**RMND1 (Required for meiotic nuclear division 1 homolog) in Bos taurus [F1MS81]**

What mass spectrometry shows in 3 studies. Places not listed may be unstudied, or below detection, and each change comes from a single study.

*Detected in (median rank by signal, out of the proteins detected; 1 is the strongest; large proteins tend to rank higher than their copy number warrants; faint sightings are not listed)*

- embryo [no. 600 of 1700 (1 study)]
- 8-12 cell embryo [no. 970 of 1600 (1 study)]
- kidney [no. 3100 of 5200 (1 study)]